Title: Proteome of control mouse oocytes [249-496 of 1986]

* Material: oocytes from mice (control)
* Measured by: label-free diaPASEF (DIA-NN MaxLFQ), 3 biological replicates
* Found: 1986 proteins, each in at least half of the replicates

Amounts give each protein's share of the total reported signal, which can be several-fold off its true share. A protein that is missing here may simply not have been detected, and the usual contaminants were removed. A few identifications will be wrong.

249. Ddost – Dolichyl-diphosphooligosaccharide--protein glycosyltransferase 48 kDa subunit | 550 ppm
250. Wdr1 – WD repeat-containing protein 1 | 550 ppm
251. Ecpas – Proteasome adapter and scaffold protein ECM29 | 550 ppm
252. Cct3 – T-complex protein 1 subunit gamma | 550 ppm
253. Chchd6 – MICOS complex subunit Mic25 | 540 ppm
254. Psmd7 – 26S proteasome non-ATPase regulatory subunit 7 | 540 ppm
255. H2bc7/H2bc14/H2bc3/… – Histone H2B type 1-F/J/L | 540 ppm
256. Nceh1 – Neutral cholesterol ester hydrolase 1 | 540 ppm
257. Tpm4 – Tropomyosin alpha-4 chain | 530 ppm
258. Rab2a – Ras-related protein Rab-2A | 520 ppm
259. Gmds – GDP-mannose 4,6 dehydratase | 520 ppm
260. Gnb1 – Guanine nucleotide-binding protein G(I)/G(S)/G(T) subunit beta-1 | 520 ppm
261. Msh2 – DNA mismatch repair protein Msh2 | 520 ppm, found in 2 of 3
262. Eif4e3 – Eukaryotic translation initiation factor 4E type 3 | 520 ppm
263. Phpt1 – 14 kDa phosphohistidine phosphatase | 520 ppm
264. Kpnb1 – Importin subunit beta-1 | 520 ppm
265. Ahcy – Adenosylhomocysteinase | 520 ppm
266. Hba – Hemoglobin subunit alpha | 520 ppm
267. Nlrp9a – NACHT, LRR and PYD domains-containing protein 9A | 520 ppm
268. Pafah1b1 – Platelet-activating factor acetylhydrolase IB subunit beta | 510 ppm
269. Rpl11 – Large ribosomal subunit protein uL5 | 510 ppm
270. Rpl17 – Large ribosomal subunit protein uL22 | 510 ppm
271. Pgk1 – Phosphoglycerate kinase 1 | 510 ppm
272. Acsl1 – Long-chain-fatty-acid--CoA ligase 1 | 510 ppm
273. Kpna2 – Importin subunit alpha-1 | 510 ppm
274. Uba6 – Ubiquitin-like modifier-activating enzyme 6 | 510 ppm
275. Eif1 – Eukaryotic translation initiation factor 1 | 510 ppm
276. Hspe1 – 10 kDa heat shock protein, mitochondrial | 500 ppm
277. Ncl – Nucleolin | 500 ppm
278. Rpn2 – Dolichyl-diphosphooligosaccharide--protein glycosyltransferase subunit 2 | 500 ppm
279. Cops6 – COP9 signalosome complex subunit 6 | 500 ppm
280. Serpinc1 – Antithrombin-III | 500 ppm
281. Pycr3 – Pyrroline-5-carboxylate reductase 3 | 490 ppm
282. Hint1 – Adenosine 5'-monophosphoramidase HINT1 | 490 ppm
283. Mfge8 – Lactadherin | 490 ppm
284. Fam3c – Protein FAM3C | 490 ppm
285. Wdr82 – WD repeat-containing protein 82 | 480 ppm
286. Fh – Fumarate hydratase, mitochondrial | 480 ppm
287. Tbca – Tubulin-specific chaperone A | 480 ppm
288. Atp5pb – ATP synthase peripheral stalk subunit b, mitochondrial | 480 ppm
289. Vat1 – Synaptic vesicle membrane protein VAT-1 homolog | 480 ppm
290. Abhd12 – Lysophosphatidylserine lipase ABHD12 | 480 ppm
291. Dnajc7 – DnaJ homolog subfamily C member 7 | 470 ppm
292. Afg3l2 – Mitochondrial inner membrane m-AAA protease component AFG3L2 | 470 ppm
293. Cul5 – Cullin-5 | 470 ppm, found in 2 of 3
294. Usp9x – Ubiquitin carboxyl-terminal hydrolase 9X | 470 ppm
295. Copb2 – Coatomer subunit beta' | 470 ppm
296. G3bp2 – Ras GTPase-activating protein-binding protein 2 | 470 ppm
297. Ywhah – 14-3-3 protein eta | 460 ppm
298. Rnf114 – E3 ubiquitin-protein ligase RNF114 | 460 ppm
299. Rhot1 – Mitochondrial Rho GTPase 1 | 460 ppm
300. Pdia4 – Protein disulfide-isomerase A4 | 460 ppm
301. Igf2bp3 – Insulin-like growth factor 2 mRNA-binding protein 3 | 460 ppm
302. Rars1 – Arginine--tRNA ligase, cytoplasmic | 450 ppm
303. Psma6 – Proteasome subunit alpha type-6 | 450 ppm
304. Rpl7 – Large ribosomal subunit protein uL30 | 450 ppm
305. Dstn – Destrin | 450 ppm
306. Dnaja2 – DnaJ homolog subfamily A member 2 | 450 ppm
307. Slc25a3 – Solute carrier family 25 member 3 | 450 ppm
308. Eno1 – Alpha-enolase | 450 ppm
309. Psmd2 – 26S proteasome non-ATPase regulatory subunit 2 | 450 ppm
310. Idh3g – Isocitrate dehydrogenase [NAD] subunit gamma 1, mitochondrial | 440 ppm
311. Pls1 – Plastin-1 | 440 ppm
312. Lsm8 – U6 snRNA-associated Sm-like protein LSm8 | 440 ppm
313. Tkt – Transketolase | 430 ppm
314. Rps19 – Small ribosomal subunit protein eS19 | 430 ppm
315. Ptma – Prothymosin alpha | 430 ppm
316. Psmf1 – Proteasome inhibitor PI31 subunit | 430 ppm
317. Atg16l1 – Autophagy-related protein 16-1 | 430 ppm
318. Eif3l – Eukaryotic translation initiation factor 3 subunit L | 430 ppm
319. Rtcb – RNA-splicing ligase RtcB homolog | 430 ppm
320. Glrx3 – Glutaredoxin-3 | 430 ppm
321. Vps35 – Vacuolar protein sorting-associated protein 35 | 420 ppm
322. Cfl2 – Cofilin-2 | 420 ppm
323. Erp29 – Endoplasmic reticulum resident protein 29 | 420 ppm
324. Sec23a – Protein transport protein Sec23A | 420 ppm
325. Gcc2 – GRIP and coiled-coil domain-containing protein 2 | 420 ppm, found in 2 of 3
326. Cox5a – Cytochrome c oxidase subunit 5A, mitochondrial | 420 ppm
327. Kbtbd8 – Kelch repeat and BTB domain-containing protein 8 | 410 ppm
328. Elob – Elongin-B | 410 ppm
329. Zar1 – Zygote arrest protein 1 | 410 ppm
330. Psmc3 – 26S proteasome regulatory subunit 6A | 410 ppm
331. Mif – Macrophage migration inhibitory factor | 410 ppm
332. Thop1 – Thimet oligopeptidase | 410 ppm
333. Gja1 – Gap junction alpha-1 protein | 410 ppm
334. Rps10 – Small ribosomal subunit protein eS10 | 410 ppm
335. Atp1a1 – Sodium/potassium-transporting ATPase subunit alpha-1 | 410 ppm
336. Cops2 – COP9 signalosome complex subunit 2 | 410 ppm
337. Hnrnpf – Heterogeneous nuclear ribonucleoprotein F | 410 ppm
338. Lsm1 – U6 snRNA-associated Sm-like protein LSm1 | 410 ppm
339. Eif2s1 – Eukaryotic translation initiation factor 2 subunit 1 | 400 ppm
340. Cfl1 – Cofilin-1 | 400 ppm
341. Igsf3 – Immunoglobulin superfamily member 3 | 400 ppm
342. Hmox2 – Heme oxygenase 2 | 400 ppm
343. Itsn2 – Intersectin-2 | 400 ppm
344. Glrx – Glutaredoxin-1 | 400 ppm
345. Psmc1 – 26S proteasome regulatory subunit 4 | 400 ppm
346. Myo6 – Unconventional myosin-VI | 400 ppm
347. Hsd3b1 – 3 beta-hydroxysteroid dehydrogenase/Delta 5-->4-isomerase type 1 | 400 ppm
348. Rps3 – Small ribosomal subunit protein uS3 | 400 ppm
349. Cttn – Src substrate cortactin | 400 ppm
350. Arpc4 – Actin-related protein 2/3 complex subunit 4 | 400 ppm
351. Fbxw15 – F-box/WD repeat-containing protein 15 | 400 ppm
352. Cct2 – T-complex protein 1 subunit beta | 400 ppm
353. Mgst3 – Glutathione S-transferase 3, mitochondrial | 400 ppm
354. Cct6a – T-complex protein 1 subunit zeta | 400 ppm
355. Dync1h1 – Cytoplasmic dynein 1 heavy chain 1 | 400 ppm
356. Etfb – Electron transfer flavoprotein subunit beta | 400 ppm
357. Idh1 – Isocitrate dehydrogenase [NADP] cytoplasmic | 390 ppm
358. Lrrc47 – Leucine-rich repeat-containing protein 47 | 390 ppm
359. Eea1 – Early endosome antigen 1 | 390 ppm
360. Slc3a2 – Amino acid transporter heavy chain SLC3A2 | 390 ppm
361. Phb1 – Prohibitin 1 | 390 ppm
362. Akap12 – A-kinase anchor protein 12 | 390 ppm
363. Coro1c – Coronin-1C | 390 ppm
364. Sec61b – Protein transport protein Sec61 subunit beta | 380 ppm
365. Sugt1 – Protein SGT1 homolog | 380 ppm
366. Tpmt – Thiopurine S-methyltransferase | 380 ppm
367. Actn1 – Alpha-actinin-1 | 380 ppm
368. Sdha – Succinate dehydrogenase [ubiquinone] flavoprotein subunit, mitochondrial | 380 ppm
369. Psmd6 – 26S proteasome non-ATPase regulatory subunit 6 | 380 ppm
370. Fxr1 – RNA-binding protein FXR1 | 380 ppm
371. Pfdn1 – Prefoldin subunit 1 | 380 ppm
372. QNG1 – Queuosine 5'-phosphate N-glycosylase/hydrolase | 380 ppm
373. Pik3cd – Phosphatidylinositol 4,5-bisphosphate 3-kinase catalytic subunit delta isoform | 380 ppm
374. Mthfd1 – C-1-tetrahydrofolate synthase, cytoplasmic | 380 ppm
375. Copg1 – Coatomer subunit gamma-1 | 380 ppm
376. Usp5 – Ubiquitin carboxyl-terminal hydrolase 5 | 370 ppm
377. Rbbp7 – Histone-binding protein RBBP7 | 370 ppm
378. Rab3gap1 – Rab3 GTPase-activating protein catalytic subunit | 370 ppm
379. Atp5f1d – ATP synthase F(1) complex subunit delta, mitochondrial | 370 ppm
380. Jpt2 – Jupiter microtubule associated homolog 2 | 370 ppm
381. Dnm2 – Dynamin-2 | 370 ppm
382. Aspscr1 – Tether containing UBX domain for GLUT4 | 370 ppm
383. Usp15 – Ubiquitin carboxyl-terminal hydrolase 15 | 370 ppm
384. Echs1 – Enoyl-CoA hydratase, mitochondrial | 370 ppm
385. Atg5 – Autophagy protein 5 | 370 ppm
386. Dlgap5 – Disks large-associated protein 5 | 370 ppm
387. Rps24 – Small ribosomal subunit protein eS24 | 370 ppm, found in 2 of 3
388. Acot7 – Cytosolic acyl coenzyme A thioester hydrolase | 370 ppm
389. Dlat – Dihydrolipoyllysine-residue acetyltransferase component of pyruvate dehydrogenase complex, mitochondrial | 370 ppm
390. Rpl28 – Large ribosomal subunit protein eL28 | 370 ppm
391. Actr3 – Actin-related protein 3 | 370 ppm
392. Nipsnap2 – Protein NipSnap homolog 2 | 370 ppm
393. Tpp2 – Tripeptidyl-peptidase 2 | 360 ppm
394. Vac14 – Protein VAC14 homolog | 360 ppm
395. Rps25 – Small ribosomal subunit protein eS25 | 360 ppm
396. Pik3r1 – Phosphatidylinositol 3-kinase regulatory subunit alpha | 360 ppm
397. Myo5b – Unconventional myosin-Vb | 360 ppm
398. Usp7 – Ubiquitin carboxyl-terminal hydrolase 7 | 360 ppm
399. Strn – Striatin | 360 ppm
400. Ganab – Neutral alpha-glucosidase AB | 360 ppm
401. Ctps2 – CTP synthase 2 | 360 ppm
402. Hspa9 – Stress-70 protein, mitochondrial | 360 ppm
403. Twf1 – Twinfilin-1 | 360 ppm
404. Hibadh – 3-hydroxyisobutyrate dehydrogenase, mitochondrial | 360 ppm
405. Oog1 – Oogenesin-1 | 360 ppm
406. Vps29 – Vacuolar protein sorting-associated protein 29 | 360 ppm
407. Lsm7 – U6 snRNA-associated Sm-like protein LSm7 | 350 ppm
408. Dnaja4 – DnaJ homolog subfamily A member 4 | 350 ppm
409. Dppa3 – Developmental pluripotency-associated protein 3 | 350 ppm
410. Cdk1 – Cyclin-dependent kinase 1 | 350 ppm
411. Hsd17b10 – 3-hydroxyacyl-CoA dehydrogenase type-2 | 350 ppm
412. Rpl12 – Large ribosomal subunit protein uL11 | 340 ppm
413. Khdc1a/Khdc1c – KH homology domain-containing protein 1A | 340 ppm
414. Psmb4 – Proteasome subunit beta type-4 | 340 ppm
415. Pdia6 – Protein disulfide-isomerase A6 | 340 ppm
416. Fahd2a – Oxaloacetate tautomerase Fahd2a, mitochondrial | 340 ppm
417. Abcd3 – ATP-binding cassette sub-family D member 3 | 340 ppm
418. Tagln – Transgelin | 340 ppm
419. Rpl9 – Large ribosomal subunit protein uL6 | 340 ppm
420. Pdzk1 – Na(+)/H(+) exchange regulatory cofactor NHE-RF3 | 340 ppm
421. Pc – Pyruvate carboxylase, mitochondrial | 340 ppm
422. Wars1 – Tryptophan--tRNA ligase, cytoplasmic | 340 ppm
423. Ppp1ca – Serine/threonine-protein phosphatase PP1-alpha catalytic subunit | 340 ppm
424. Cks2 – Cyclin-dependent kinases regulatory subunit 2 | 330 ppm
425. Nrdc – Nardilysin | 330 ppm
426. Ttll12 – Tubulin--tyrosine ligase-like protein 12 | 330 ppm
427. Uso1 – General vesicular transport factor p115 | 330 ppm
428. Ddx1 – ATP-dependent RNA helicase DDX1 | 330 ppm
429. Farsb – Phenylalanine--tRNA ligase beta subunit | 330 ppm
430. Fkbp2 – Peptidyl-prolyl cis-trans isomerase FKBP2 | 320 ppm
431. Atl1 – Atlastin-1 | 320 ppm
432. Rpl15 – Large ribosomal subunit protein eL15 | 320 ppm
433. Ubr4 – E3 ubiquitin-protein ligase UBR4 | 320 ppm
434. Lsm4 – U6 snRNA-associated Sm-like protein LSm4 | 320 ppm
435. Cops3 – COP9 signalosome complex subunit 3 | 320 ppm
436. Nars1 – Asparagine--tRNA ligase, cytoplasmic | 320 ppm
437. Actg2 – Actin, gamma-enteric smooth muscle | 320 ppm
438. Lrrc8e – Volume-regulated anion channel subunit LRRC8E | 320 ppm, found in 2 of 3
439. Psmc4 – 26S proteasome regulatory subunit 6B | 320 ppm
440. Copa – Coatomer subunit alpha | 320 ppm
441. Dcakd – Dephospho-CoA kinase domain-containing protein | 320 ppm
442. Arf3/Arf1 – ADP-ribosylation factor 3 | 320 ppm
443. H4c1 – Histone H4 | 320 ppm
444. Eif3j1/Eif3j2 – Eukaryotic translation initiation factor 3 subunit J-A | 310 ppm
445. Pdhb – Pyruvate dehydrogenase E1 component subunit beta, mitochondrial | 310 ppm, found in 2 of 3
446. Dnaja1 – DnaJ homolog subfamily A member 1 | 310 ppm
447. Nt5c2 – Cytosolic purine 5'-nucleotidase | 310 ppm
448. Gars1 – Glycine--tRNA ligase | 310 ppm
449. Psmd8 – 26S proteasome non-ATPase regulatory subunit 8 | 310 ppm
450. Aco1 – Cytoplasmic aconitate hydratase | 310 ppm
451. Ndufa13 – NADH dehydrogenase [ubiquinone] 1 alpha subcomplex subunit 13 | 310 ppm
452. Gsr – Glutathione reductase, mitochondrial | 310 ppm
453. Arl1 – ADP-ribosylation factor-like protein 1 | 310 ppm
454. Cpt2 – Carnitine O-palmitoyltransferase 2, mitochondrial | 310 ppm
455. Adsl – Adenylosuccinate lyase | 310 ppm
456. Aifm1 – Apoptosis-inducing factor 1, mitochondrial | 310 ppm
457. Ddi2 – Protein DDI1 homolog 2 | 310 ppm
458. Calm1/Calm2/Calm3 – Calmodulin-1 | 310 ppm, found in 2 of 3
459. Copb1 – Coatomer subunit beta | 310 ppm
460. Prdx6 – Peroxiredoxin-6 | 300 ppm
461. Rps16 – Small ribosomal subunit protein uS9 | 300 ppm
462. Rrm2b – Ribonucleoside-diphosphate reductase subunit M2 B | 300 ppm
463. Vps13a – Intermembrane lipid transfer protein VPS13A | 300 ppm
464. Sars1 – Serine--tRNA ligase, cytoplasmic | 300 ppm
465. Dppa5a – Developmental pluripotency-associated protein 5A | 300 ppm
466. Elmod2 – ELMO domain-containing protein 2 | 300 ppm
467. Ythdf2 – YTH domain-containing family protein 2 | 300 ppm
468. Tsc22d1 – TSC22 domain family protein 1 | 300 ppm
469. Eif2s3x – Eukaryotic translation initiation factor 2 subunit 3, X-linked | 300 ppm
470. Rplp0 – Large ribosomal subunit protein uL10 | 300 ppm
471. Ncstn – Nicastrin | 300 ppm
472. Psmb2 – Proteasome subunit beta type-2 | 300 ppm
473. Kcmf1 – E3 ubiquitin-protein ligase KCMF1 | 290 ppm
474. Upp1 – Uridine phosphorylase 1 | 290 ppm
475. Sirt5 – NAD-dependent protein deacylase sirtuin-5, mitochondrial | 290 ppm
476. Ap2s1 – AP-2 complex subunit sigma | 290 ppm
477. Entpd6 – Ectonucleoside triphosphate diphosphohydrolase 6 | 290 ppm
478. Srsf7 – Serine/arginine-rich splicing factor 7 | 290 ppm, found in 2 of 3
479. Huwe1 – E3 ubiquitin-protein ligase HUWE1 | 290 ppm
480. Cgn – Cingulin | 290 ppm
481. Ubfd1 – Ubiquitin domain-containing protein UBFD1 | 290 ppm
482. Hnrnpab – Heterogeneous nuclear ribonucleoprotein A/B | 290 ppm
483. Tpm1 – Tropomyosin alpha-1 chain | 290 ppm
484. Atp5po – ATP synthase peripheral stalk subunit OSCP, mitochondrial | 290 ppm
485. Rpl7a – Large ribosomal subunit protein eL8 | 290 ppm
486. Fyn/Hck/Lyn/… – Tyrosine-protein kinase Fyn | 280 ppm
487. Igbp1 – Immunoglobulin-binding protein 1 | 280 ppm
488. Ostf1 – Osteoclast-stimulating factor 1 | 280 ppm
489. Mat2b – Methionine adenosyltransferase 2 subunit beta | 280 ppm
490. Cct8 – T-complex protein 1 subunit theta | 280 ppm
491. Clpb – Mitochondrial disaggregase | 280 ppm
492. Blmh – Bleomycin hydrolase | 280 ppm
493. Stt3b – Dolichyl-diphosphooligosaccharide--protein glycosyltransferase subunit STT3B | 280 ppm
494. Hadha – Trifunctional enzyme subunit alpha, mitochondrial | 280 ppm
495. Naa16 – N-alpha-acetyltransferase 16, NatA auxiliary subunit | 280 ppm
496. Anxa7 – Annexin A7 | 270 ppm